## IMPA4 – Importin subunit alpha-4 in Arabidopsis thaliana

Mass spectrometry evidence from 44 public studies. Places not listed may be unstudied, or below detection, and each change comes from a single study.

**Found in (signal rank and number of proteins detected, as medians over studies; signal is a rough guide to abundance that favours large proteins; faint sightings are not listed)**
- seed	#1300 of 4600 (2 studies, 810 to 1900)
- leaf epidermis	#1200 of 3700 (1 study)
- leaf epidermis (Arabidopsis thaliana with Fusarium graminearum)	#1400 of 3600 (1 study)
- root	#1800 of 5700 (6 studies, 1100 to 2100)
- seedling	#1600 of 4300 (15 studies, middle half 1400 to 1900)
- cell suspension culture	#1800 of 4800 (1 study)
- cultured cells	#2000 of 4700 (2 studies, 1900 to 2000)
- shoot	#2200 of 5200 (4 studies, 1700 to 2600)
- leaf	#1800 of 3200 (5 studies, 1600 to 2500)
- mature pollen	#1900 of 3700 (1 study)
- whole plant	#2200 of 4600 (5 studies, 1200 to 2700)
- dry seed	#1800 of 2800 (1 study)

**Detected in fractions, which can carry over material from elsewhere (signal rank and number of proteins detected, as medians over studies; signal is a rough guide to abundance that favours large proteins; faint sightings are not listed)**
- cell suspension culture, soluble fraction	#1100 of 6000 (1 study)

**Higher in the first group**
- pNHP1 line vs wild type — leaves of 28-day-old Arabidopsis thaliana plants — 1.5× (n=3)
- nitrogen starvation vs control with nitrogen — Arabidopsis thaliana Col-0 plants — 1.5× (n=4)

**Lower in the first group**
- 24 h white light vs 0 h (etiolated) — whole seedlings of Arabidopsis thaliana Col-0 grown 3 days in the dark — 1.5× (n=3)
- 48 h white light vs 0 h (etiolated) — whole seedlings of Arabidopsis thaliana Col-0 grown 3 days in the dark — 1.8× (n=3)
- 72 h white light vs 0 h (etiolated) — whole seedlings of Arabidopsis thaliana Col-0 grown 3 days in the dark — 1.7× (n=3)
- 96 h white light vs 0 h (etiolated) — whole seedlings of Arabidopsis thaliana Col-0 grown 3 days in the dark — 1.8× (n=3)
- carbon starvation vs control with carbon, in atg8 nine-gene mutant — Arabidopsis thaliana plants — 1.5× (n=4)

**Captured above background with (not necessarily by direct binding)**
- GBPL3-TurboID-3HA pull-down vs wild-type control pull-down — streptavidin pull-downs from biotin-treated 7-day-old Arabidopsis thaliana seedlings — 8.2× (n=2)
- PNET1-TurboID pull-down vs wild type — streptavidin pull-downs of biotinylated proteins from 4-day-old Arabidopsis thaliana seedlings — 4.4× (n=2)
- RGA-TurboID pull-down vs GFP-TurboID control — streptavidin pull-downs from Arabidopsis thaliana seedlings expressing RGA-TurboID vs streptavidin pull-downs from Arabidopsis thaliana seedlings expressing GFP-TurboID — 2× (n=3)